Salmo salar Poly(RC)-binding protein 2 (PCBP2) [B5X1E2]

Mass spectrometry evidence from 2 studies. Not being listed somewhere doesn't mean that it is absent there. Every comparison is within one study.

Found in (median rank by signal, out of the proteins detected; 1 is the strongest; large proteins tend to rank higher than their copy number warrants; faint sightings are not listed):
* skin mucus  #480 of 860 (1 study)
* pituitary gland  #2700 of 9400 (1 study)
* cerebellum  #4100 of 9300 (1 study)
* telencephalon  #5300 of 9700 (1 study)
* medulla oblongata  #5800 of 9100 (1 study)
* optic tectum  #6000 of 9400 (1 study)